dksA (RNA polymerase-binding transcription factor DksA) in Klebsiella pneumoniae [A6T4T4]

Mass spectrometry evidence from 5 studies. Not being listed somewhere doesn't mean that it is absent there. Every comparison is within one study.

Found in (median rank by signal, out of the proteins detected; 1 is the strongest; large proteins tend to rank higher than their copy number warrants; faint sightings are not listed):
- cultured cells [no. 200 of 1700 (5 studies, 110 to 640)]

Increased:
- resistant vs sensitive strain, both grown with 5.8 µmol/L PaDBS1R1 [PaDBS1R1-resistant Klebsiella pneumoniae grown in LB medium vs PaDBS1R1-sensitive Klebsiella pneumoniae grown in LB medium]: 1.5-fold (n=3)

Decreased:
- PaDBS1R1 (5.8 µmol/L) vs untreated, in sensitive strain [PaDBS1R1-sensitive Klebsiella pneumoniae grown in LB medium]: 1.6-fold (n=3)